Title: Bacillus subtilis Uncharacterized protein YojF (yojF)

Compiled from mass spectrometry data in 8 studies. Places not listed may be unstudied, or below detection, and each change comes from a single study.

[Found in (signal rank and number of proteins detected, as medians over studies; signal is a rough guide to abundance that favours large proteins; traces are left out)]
• cultured cells | no. 600 of 1700 (5 studies, 400 to 710)
• pellicle biofilm | no. 1200 of 2500 (1 study)
• spores | no. 970 of 1800 (1 study)

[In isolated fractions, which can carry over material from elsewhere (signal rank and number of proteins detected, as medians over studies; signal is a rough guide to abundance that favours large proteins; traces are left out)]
• cultured cells, soluble fraction | no. 400 of 1700 (1 study)

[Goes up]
• crude membrane fraction of Bacillus subtilis 168 carrying pRAG3::isaA grown in LB medium; subtilin-induced IsaA production (2 h) vs non-induced: quantified only in IsaA induced (n=3)
• Bacillus subtilis cultures grown in LB medium at 37 °C; ymcA deletion vs wild type, 60 min after shift to 54 °C: 5x (n=3)
• Bacillus subtilis 168 cells grown in LB; ymcA deletion vs wild type, late exponential phase: 2.6x (n=4)
• pellicle biofilm of Bacillus subtilis NCIB 3610; 20 h vs 8 h of biofilm growth: 1.8x (n=3)
• pellicle biofilm of Bacillus subtilis NCIB 3610; 32 h vs 8 h of biofilm growth: 1.7x (n=3)